TMEM53, Uncharacterized protein in Gallus gallus [A0A1L1RPU6]

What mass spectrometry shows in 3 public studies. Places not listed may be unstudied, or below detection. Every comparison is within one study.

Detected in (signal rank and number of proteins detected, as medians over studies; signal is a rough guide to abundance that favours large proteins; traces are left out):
* liver [rank 3100 of 5300 (1 study)]

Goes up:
* chondrogenic micromass cultures from chicken embryonic limb bud chondroprogenitor cells | day 15 vs day 1 of chondrogenic culture | 2.2x (n=3)

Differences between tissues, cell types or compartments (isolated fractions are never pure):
* Gallus gallus embryo cells | migrasomes (collagen) vs cell body | 2.5x higher (n=3)